**ZEAMMB73_Zm00001d036951 – Glutathione transferase19 in Zea mays**

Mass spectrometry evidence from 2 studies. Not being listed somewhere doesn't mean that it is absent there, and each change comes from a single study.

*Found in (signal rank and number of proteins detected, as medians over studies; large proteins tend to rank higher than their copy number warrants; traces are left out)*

- leaf [#540 of 1700 (1 study)]

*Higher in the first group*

- water stress vs well-watered [leaves of drought-sensitive popcorn inbred line L61 (Zea mays var. everta)]: 1.8-fold (n=3)
- drought (10 days) vs well-watered, in inbred B73 [RuBisCO-depleted leaf extracts of maize inbred B73]: 4.4-fold (n=3)